thrS, Threonine--tRNA ligase, Lactococcus lactis

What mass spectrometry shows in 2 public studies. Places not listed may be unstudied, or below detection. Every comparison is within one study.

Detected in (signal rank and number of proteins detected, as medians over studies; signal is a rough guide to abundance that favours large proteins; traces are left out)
• cultured cells; no. 120 of 890 (1 study)
• cultured cells; no. 260 of 1000 (1 study)

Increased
• Lactococcus lactis subsp. lactis biovar diacetylactis FM03 cells from lactose-limited chemostats; pH 8 vs pH 6: 1.8× (n=4)